hsd17b10 – 3-hydroxyacyl-CoA dehydrogenase type-2, Danio rerio [Q5XJS8]

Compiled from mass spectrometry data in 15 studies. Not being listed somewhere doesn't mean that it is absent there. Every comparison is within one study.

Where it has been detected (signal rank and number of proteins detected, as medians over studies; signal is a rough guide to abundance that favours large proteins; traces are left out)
  ventricle  no. 130 of 5000 (1 study)
  atrium  no. 160 of 5300 (1 study)
  heart  no. 120 of 1200 (1 study)
  liver  no. 290 of 5200 (1 study)
  larval trunk  no. 370 of 5700 (1 study)
  sperm  no. 340 of 4700 (1 study)
  heart ventricle  no. 160 of 440 (1 study)
  heart atrium  no. 240 of 830 (1 study)
  embryo  no. 560 of 3800 (1 study)
  gastrointestinal tract  no. 450 of 1700 (1 study)
  PAC2 cells  no. 1100 of 6400 (1 study)
  larva  no. 540 of 1300 (1 study)
  tectum and habenula  no. 500 of 720 (1 study)
  endothelial cells  no. 880 of 2000 (1 study)
  eye  no. 1100 of 2700 (1 study)
  testis  no. 760 of 1100 (1 study)